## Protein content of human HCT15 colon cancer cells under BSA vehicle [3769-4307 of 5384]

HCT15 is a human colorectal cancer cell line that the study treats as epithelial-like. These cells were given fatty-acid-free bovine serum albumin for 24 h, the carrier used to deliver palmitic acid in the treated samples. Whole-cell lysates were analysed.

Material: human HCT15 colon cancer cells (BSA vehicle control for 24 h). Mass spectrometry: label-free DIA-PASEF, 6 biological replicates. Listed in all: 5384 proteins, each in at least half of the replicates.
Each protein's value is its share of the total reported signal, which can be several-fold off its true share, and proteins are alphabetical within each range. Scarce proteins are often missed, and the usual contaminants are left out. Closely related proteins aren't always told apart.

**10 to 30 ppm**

| Symbol | Accession |
| --- | --- |
| AAK1 | Q2M2I8 |
| AAR2 | Q9Y312 |
| AASS | Q9UDR5 |
| ABHD12 | Q8N2K0 |
| ABHD16A | O95870 |
| ACBD6 | Q9BR61 |
| ACOT13 | Q9NPJ3 |
| ACP2 | P11117 |
| ACSL5 | Q9ULC5 |
| ACTR5 | Q9H9F9 |
| ADNP | Q9H2P0 |
| ADPGK | Q9BRR6 |
| AEBP2 | Q6ZN18 |
| AFG2B | Q9BVQ7 |
| AGAP3 | Q96P47 |
| AGO1 | Q9UL18 |
| AGTPBP1 | Q9UPW5 |
| AGTRAP | Q6RW13 |
| AIDA | Q96BJ3 |
| AKT1S1 | Q96B36 |
| ALDH3A1 | P30838 |
| ALG10/ALG10B | Q5BKT4 |
| AMMECR1 | Q9Y4X0 |
| ANAPC2 | Q9UJX6 |
| ANKRD40 | Q6AI12 |
| ANKRD52 | Q8NB46 |
| ANKS1A | Q92625 |
| APTX | Q7Z2E3 |
| ARG2 | P78540 |
| ARHGAP27 | Q6ZUM4 |
| ARHGAP5 | Q13017 |
| ARHGEF18 | Q6ZSZ5 |
| ARHGEF5 | Q12774 |
| ARID4B | Q4LE39 |
| ARL8A | Q96BM9 |
| ARRDC1 | Q8N5I2 |
| ASB6 | Q9NWX5 |
| ASCC1 | Q8N9N2 |
| ASF1A | Q9Y294 |
| ASH2L | Q9UBL3 |
| ASRGL1 | Q7L266 |
| AURKA | O14965 |
| B3GALT6 | Q96L58 |
| B3GNT2 | Q9NY97 |
| B3GNT3 | Q9Y2A9 |
| B4GAT1 | O43505 |
| BANF1 | O75531 |
| BCR | P11274 |
| BCS1L | Q9Y276 |
| BEND3 | Q5T5X7 |
| BLTP3A | Q6BDS2 |
| BRD8 | Q9H0E9 |
| BSDC1 | Q9NW68 |
| BUB1 | O43683 |
| BUD23 | O43709 |
| C12orf57 | Q99622 |
| C2orf69 | Q8N8R5 |
| C8orf82 | Q6P1X6 |
| CACTIN | Q8WUQ7 |
| CAMK2G | Q13555 |
| CAMKK2 | Q96RR4 |
| CANT1 | Q8WVQ1 |
| CAP2 | P40123 |
| CAPG | P40121 |
| CARNMT1 | Q8N4J0 |
| CASC3 | O15234 |
| CAVIN1 | Q6NZI2 |
| CBX1 | P83916 |
| CCDC137 | Q6PK04 |
| CCS | O14618 |
| CD44 | P16070 |
| CDC34 | P49427 |
| CDK8/CDK19 | P49336 |
| CEP131 | Q9UPN4 |
| CEP55 | Q53EZ4 |
| CEP78 | Q5JTW2 |
| CERT1 | Q9Y5P4 |
| CFAP298 | P57076 |
| CHAF1A | Q13111 |
| CHDH | Q8NE62 |
| CHPF | Q8IZ52 |
| CHTF18 | Q8WVB6 |
| CHUK | O15111 |
| CHURC1 | Q8WUH1 |
| CKAP2 | Q8WWK9 |
| CLDN2 | P57739 |
| CLIP2 | Q9UDT6 |
| CLK1 | P49759 |
| CLN5 | O75503 |
| CNOT11 | Q9UKZ1 |
| CNOT8 | Q9UFF9 |
| COBL | O75128 |
| COG2 | Q14746 |
| COG5 | Q9UP83 |
| COMMD3 | Q9UBI1 |
| COQ8A | Q8NI60 |
| COQ9 | O75208 |
| COX16 | Q9P0S2 |
| COX6A1 | P12074 |
| CPPED1 | Q9BRF8 |
| CRYZL1 | O95825 |
| CSNK1G1 | Q9HCP0 |
| CTCF | P49711 |
| CTNNAL1 | Q9UBT7 |
| CWC27 | Q6UX04 |
| CYB561 | P49447 |
| CYBC1 | Q9BQA9 |
| CZIB | Q9NWV4 |
| D2HGDH | Q8N465 |
| DAGLB | Q8NCG7 |
| DBT | P11182 |
| DCBLD2 | Q96PD2 |
| DDHD1 | Q8NEL9 |
| DDX10 | Q13206 |
| DEGS1 | O15121 |
| DENND10/DENND10P1 | Q8TCE6 |
| DFFB | O76075 |
| DHODH | Q02127 |
| DHRS1 | Q96LJ7 |
| DHRS11 | Q6UWP2 |
| DHX38 | Q92620 |
| DIAPH3 | Q9NSV4 |
| DLGAP5 | Q15398 |
| DNAJB4 | Q9UDY4 |
| DNAJC1 | Q96KC8 |
| DNAJC21 | Q5F1R6 |
| DNAJC5 | Q9H3Z4 |
| DOCK5 | Q9H7D0 |
| DOCK9 | Q9BZ29 |
| DPEP1 | P16444 |
| DPH1 | Q9BZG8 |
| DPY19L1 | Q2PZI1 |
| DSCC1 | Q9BVC3 |
| DVL2 | O14641 |
| DYNC2I2 | Q96EX3 |
| ECSIT | Q9BQ95 |
| EHD2 | Q9NZN4 |
| EHMT1 | Q9H9B1 |
| EIF2AK4 | Q9P2K8 |
| EIF4E2 | O60573 |
| EIPR1 | Q53HC9 |
| ELMO3 | Q96BJ8 |
| ENC1 | O14682 |
| ENPP4 | Q9Y6X5 |
| ENY2 | Q9NPA8 |
| EOGT | Q5NDL2 |
| EP400 | Q96L91 |
| EPB41L5 | Q9HCM4 |
| ERAP1 | Q9NZ08 |
| ERCC2 | P18074 |
| ERICH1 | Q86X53 |
| ERLEC1 | Q96DZ1 |
| ERO1B | Q86YB8 |
| EVPL | Q92817 |
| EXOG | Q9Y2C4 |
| EXOSC3 | Q9NQT5 |
| EXTL2 | Q9UBQ6 |
| F8A1 | P23610 |
| FAH | P16930 |
| FAHD2A | Q96GK7 |
| FAM114A1 | Q8IWE2 |
| FAM120B | Q96EK7 |
| FAM169A | Q9Y6X4 |
| FARP1 | Q9Y4F1 |
| FARS2 | O95363 |
| FASTKD2 | Q9NYY8 |
| FBXO2 | Q9UK22 |
| FIS1 | Q9Y3D6 |
| FLVCR1 | Q9Y5Y0 |
| FNDC3A | Q9Y2H6 |
| FNDC3B | Q53EP0 |
| FOXJ3 | Q9UPW0 |
| FPGS | Q05932 |
| FTO | Q9C0B1 |
| FXN | Q16595 |
| GAN | Q9H2C0 |
| GATAD2B | Q8WXI9 |
| GATD1 | Q8NB37 |
| GCAT | O75600 |
| GDAP1 | Q8TB36 |
| GGCX | P38435 |
| GGPS1 | O95749 |
| GHDC | Q8N2G8 |
| GLRX5 | Q86SX6 |
| GNB1L | Q9BYB4 |
| GOLIM4 | O00461 |
| GOLT1B | Q9Y3E0 |
| GOSR2 | O14653 |
| GPALPP1 | Q8IXQ4 |
| GPATCH8 | Q9UKJ3 |
| GPC4 | O75487 |
| GPN3 | Q9UHW5 |
| GRB10 | Q13322 |
| GTF2H1 | P32780 |
| H6PD | O95479 |
| HAUS2 | Q9NVX0 |
| HAUS3 | Q68CZ6 |
| HAUS6 | Q7Z4H7 |
| HDAC6 | Q9UBN7 |
| HECTD3 | Q5T447 |
| HIF1AN | Q9NWT6 |
| HINT3 | Q9NQE9 |
| HMGCL | P35914 |
| HTRA2 | O43464 |
| IAH1 | Q2TAA2 |
| IFT27 | Q9BW83 |
| ILVBL | A1L0T0 |
| IMPACT | Q9P2X3 |
| INTS10 | Q9NVR2 |
| INTS2 | Q9H0H0 |
| INTS4 | Q96HW7 |
| INTS5 | Q6P9B9 |
| INTS6 | Q9UL03 |
| INTS8 | Q75QN2 |
| IREB2 | P48200 |
| IRF2BP1 | Q8IU81 |
| ISYNA1 | Q9NPH2 |
| JAK1 | P23458 |
| JPH1 | Q9HDC5 |
| KATNA1 | O75449 |
| KBTBD6 | Q86V97 |
| KDELR3 | O43731 |
| KIF3A | Q9Y496 |
| KIF3B | O15066 |
| KIN | O60870 |
| KTI12 | Q96EK9 |
| L2HGDH | Q9H9P8 |
| LACTB | P83111 |
| LAMB3 | Q13751 |
| LDLRAP1 | Q5SW96 |
| LENG1 | Q96BZ8 |
| LGMN | Q99538 |
| LMAN2L | Q9H0V9 |
| LMO7 | Q8WWI1 |
| LPCAT2 | Q7L5N7 |
| LRCH3 | Q96II8 |
| LRCH4 | O75427 |
| LRRC20 | Q8TCA0 |
| LSM2 | Q9Y333 |
| LYRM2 | Q9NU23 |
| MAB21L4 | Q08AI8 |
| MAD1L1 | Q9Y6D9 |
| MAEA | Q7L5Y9 |
| MAGI1 | Q96QZ7 |
| MAN1A2 | O60476 |
| MAP2K3 | P46734 |
| MAP3K4 | Q9Y6R4 |
| MARCHF5 | Q9NX47 |
| MARK3 | P27448 |
| MASTL | Q96GX5 |
| MBIP | Q9NS73 |
| MCAT | Q8IVS2 |
| MCL1 | Q07820 |
| MDC1 | Q14676 |
| MEAK7 | Q6P9B6 |
| MED12 | Q93074 |
| MED20 | Q9H944 |
| MED24 | O75448 |
| MED8 | Q96G25 |
| MGAT5 | Q09328 |
| MGST1 | P10620 |
| MIA2 | Q96PC5 |
| MIF4GD | A9UHW6 |
| MLKL | Q8NB16 |
| MLLT1 | Q03111 |
| MLYCD | O95822 |
| MMS22L | Q6ZRQ5 |
| MNAT1 | P51948 |
| MOCOS | Q96EN8 |
| MORC3 | Q14149 |
| MPHOSPH8 | Q99549 |
| MPI | P34949 |
| MPP1 | Q00013 |
| MPRIP | Q6WCQ1 |
| MRM1 | Q6IN84 |
| MRPL51 | Q4U2R6 |
| MRPL55 | Q7Z7F7 |
| MRPS10 | P82664 |
| MRPS14 | O60783 |
| MRPS21 | P82921 |
| MRPS30 | Q9NP92 |
| MSRA | Q9UJ68 |
| MTMR2 | Q13614 |
| MTMR6 | Q9Y217 |
| MTR | Q99707 |
| MVK | Q03426 |
| MYO19 | Q96H55 |
| NBAS | A2RRP1 |
| NBN | O60934 |
| NDC80 | O14777 |
| NDUFS5 | O43920 |
| NENF | Q9UMX5 |
| NEU1 | Q99519 |
| NF2 | P35240 |
| NFIB | O00712 |
| NFXL1 | Q6ZNB6 |
| NKAP | Q8N5F7 |
| NKTR | P30414 |
| NME7 | Q9Y5B8 |
| NOL3 | O60936 |
| NOTCH2 | Q04721 |
| NPEPL1 | Q8NDH3 |
| NSD3 | Q9BZ95 |
| NSMCE1 | Q8WV22 |
| NSRP1 | Q9H0G5 |
| NT5DC3 | Q86UY8 |
| NUB1 | Q9Y5A7 |
| NUDCD2 | Q8WVJ2 |
| NUDT2 | P50583 |
| NUF2 | Q9BZD4 |
| NUFIP1 | Q9UHK0 |
| NUSAP1 | Q9BXS6 |
| OGFOD3 | Q6PK18 |
| ORC2 | Q13416 |
| ORC4 | O43929 |
| ORC5 | O43913 |
| OTUD4 | Q01804 |
| OTULIN | Q96BN8 |
| OXSM | Q9NWU1 |
| P3H3 | Q8IVL6 |
| PANK2 | Q9BZ23 |
| PANK3 | Q9H999 |
| PARP4 | Q9UKK3 |
| PATJ | Q8NI35 |
| PDCD2 | Q16342 |
| PDK1 | Q15118 |
| PDPK1 | O15530 |
| PDRG1 | Q9NUG6 |
| PEX19 | P40855 |
| PEX5 | P50542 |
| PFKFB3 | Q16875 |
| PGAP4 | Q9BRR3 |
| PGGT1B | P53609 |
| PHF3 | Q92576 |
| PI4K2A | Q9BTU6 |
| PI4KA | P42356 |
| PIK3C2B | O00750 |
| PIK3C3 | Q8NEB9 |
| PIP4K2A | P48426 |
| PIP4K2B | P78356 |
| PIR | O00625 |
| PISD | Q9UG56 |
| PKMYT1 | Q99640 |
| PLCG2 | P16885 |
| PLEKHG3 | A1L390 |
| PLOD2 | O00469 |
| PMS2 | P54278 |
| PNKD | Q8N490 |
| POFUT2 | Q9Y2G5 |
| POGK | Q9P215 |
| POLA2 | Q14181 |
| POLR2C | P19387 |
| POM121 | Q96HA1 |
| POMGNT2 | Q8NAT1 |
| PPIP5K2 | O43314 |
| PPP1R2 | P41236 |
| PPP1R9B | Q96SB3 |
| PRCC | Q92733 |
| PRDM10 | Q9NQV6 |
| PREPL | Q4J6C6 |
| PRKACA | P17612 |
| PRKD2 | Q9BZL6 |
| PRPF39 | Q86UA1 |
| PTGR1 | Q14914 |
| PTPN14 | Q15678 |
| PTPN9 | P43378 |
| PTRH2 | Q9Y3E5 |
| PUDP | Q08623 |
| PWP1 | Q13610 |
| RAB23 | Q9ULC3 |
| RAB5B | P61020 |
| RABEP2 | Q9H5N1 |
| RABEPK | Q7Z6M1 |
| RAD18 | Q9NS91 |
| RAF1 | P04049 |
| RBBP6 | Q7Z6E9 |
| RBFOX2 | O43251 |
| RBM12B | Q8IXT5 |
| RBM19 | Q9Y4C8 |
| RBM6 | P78332 |
| RCOR3 | Q9P2K3 |
| RELCH | Q9P260 |
| RETREG3 | Q86VR2 |
| RFK | Q969G6 |
| RFX1 | P22670 |
| RHBDD2 | Q6NTF9 |
| RICTOR | Q6R327 |
| RIN1 | Q13671 |
| RINT1 | Q6NUQ1 |
| RIOX1 | Q9H6W3 |
| RMDN1 | Q96DB5 |
| RNASEH2C | Q8TDP1 |
| RNF169 | Q8NCN4 |
| RNF214 | Q8ND24 |
| RNF31 | Q96EP0 |
| RNGTT | O60942 |
| RPAP1 | Q9BWH6 |
| RPRD2 | Q5VT52 |
| RRAS | P10301 |
| RRP7A | Q9Y3A4 |
| RRP8 | O43159 |
| RSL24D1 | Q9UHA3 |
| RTF2 | Q9BY42 |
| RTN4IP1 | Q8WWV3 |
| RXRA | P19793 |
| RXRB | P28702 |
| S100A14 | Q9HCY8 |
| SAP18 | O00422 |
| SAPCD2 | Q86UD0 |
| SCAF11 | Q99590 |
| SCD5 | Q86SK9 |
| SCLY | Q96I15 |
| SCPEP1 | Q9HB40 |
| SDSL | Q96GA7 |
| SETD1A | O15047 |
| SETX | Q7Z333 |
| SHOC2 | Q9UQ13 |
| SIPA1 | Q96FS4 |
| SLAIN2 | Q9P270 |
| SLC17A5 | Q9NRA2 |
| SLC25A15 | Q9Y619 |
| SLC27A3 | Q5K4L6 |
| SLC35E1 | Q96K37 |
| SLC38A10 | Q9HBR0 |
| SLC4A7 | Q9Y6M7 |
| SLC52A2 | Q9HAB3 |
| SLC5A3 | P53794 |
| SLC9A6 | Q92581 |
| SMAD4 | Q13485 |
| SMARCAL1 | Q9NZC9 |
| SMC6 | Q96SB8 |
| SMG1 | Q96Q15 |
| SMIM12 | Q96EX1 |
| SMYD2 | Q9NRG4 |
| SNAP29 | O95721 |
| SNAPIN | O95295 |
| SNUPN | O95149 |
| SNX12 | Q9UMY4 |
| SNX8 | Q9Y5X2 |
| SP100 | P23497 |
| SPAG1 | Q07617 |
| SPAST | Q9UBP0 |
| SPATS2L | Q9NUQ6 |
| SQLE | Q14534 |
| SQOR | Q9Y6N5 |
| SRC | P12931 |
| SRCAP | Q6ZRS2 |
| SSH3 | Q8TE77 |
| STARD10 | Q9Y365 |
| STAT2 | P52630 |
| STAT6 | P42226 |
| STK25 | O00506 |
| STRIP1 | Q5VSL9 |
| STRN | O43815 |
| STX18 | Q9P2W9 |
| SUGP2 | Q8IX01 |
| TAF4 | O00268 |
| TAF6 | P49848 |
| TAF6L | Q9Y6J9 |
| TAF9 | Q16594 |
| TAMM41 | Q96BW9 |
| TAOK1 | Q7L7X3 |
| TAP2 | Q03519 |
| TASOR | Q9UK61 |
| TASOR2 | Q5VWN6 |
| TBC1D10B | Q4KMP7 |
| TBK1 | Q9UHD2 |
| TBP | P20226 |
| TCEAL4 | Q96EI5 |
| TCF20 | Q9UGU0 |
| TEFM | Q96QE5 |
| TFB1M | Q8WVM0 |
| TFB2M | Q9H5Q4 |
| TIMM29 | Q9BSF4 |
| TIPIN | Q9BVW5 |
| TLCD4 | Q96MV1 |
| TLR2 | O60603 |
| TMEM126A | Q9H061 |
| TMEM147 | Q9BVK8 |
| TMEM223 | A0PJW6 |
| TMEM237 | Q96Q45 |
| TMEM259 | Q4ZIN3 |
| TMEM35B | Q8NCS4 |
| TMEM63A | O94886 |
| TMEM87A | Q8NBN3 |
| TMF1 | P82094 |
| TNFRSF10B | O14763 |
| TONSL | Q96HA7 |
| TOR4A | Q9NXH8 |
| TPMT | P51580 |
| TRAF2 | Q12933 |
| TRAPPC12 | Q8WVT3 |
| TRIM16 | O95361 |
| TRIM47 | Q96LD4 |
| TRIT1 | Q9H3H1 |
| TRMT10A | Q8TBZ6 |
| TRMT11 | Q7Z4G4 |
| TRMT1L | Q7Z2T5 |
| TRMU | O75648 |
| TSEN34 | Q9BSV6 |
| TSEN54 | Q7Z6J9 |
| TSPAN8 | P19075 |
| TSPYL1 | Q9H0U9 |
| TXNDC15 | Q96J42 |
| TYW5 | A2RUC4 |
| UBL7 | Q96S82 |
| UFSP2 | Q9NUQ7 |
| UGGT2 | Q9NYU1 |
| UNC93B1 | Q9H1C4 |
| USP16 | Q9Y5T5 |
| USP22 | Q9UPT9 |
| UTP11 | Q9Y3A2 |
| UTP25 | Q68CQ4 |
| UTP6 | Q9NYH9 |
| VEZT | Q9HBM0 |
| VPS13A | Q96RL7 |
| VPS18 | Q9P253 |
| VPS26B | Q4G0F5 |
| VPS37B | Q9H9H4 |
| VPS50 | Q96JG6 |
| WARS2 | Q9UGM6 |
| WDFY1 | Q8IWB7 |
| WDR89 | Q96FK6 |
| WIZ | O95785 |
| WWP2 | O00308 |
| XPNPEP3 | Q9NQH7 |
| XXYLT1 | Q8NBI6 |
| YEATS2 | Q9ULM3 |
| ZC3HC1 | Q86WB0 |
| ZCCHC3 | Q9NUD5 |
| ZFYVE16 | Q7Z3T8 |
| ZGPAT | Q8N5A5 |
| ZMAT2 | Q96NC0 |
| ZNF24 | P17028 |
| ZNF281 | Q9Y2X9 |
| ZNF593 | O00488 |
| ZNF629 | Q9UEG4 |
| ZNG1A/ZNG1B | Q9BRT8 |
| ZNHIT2 | Q9UHR6 |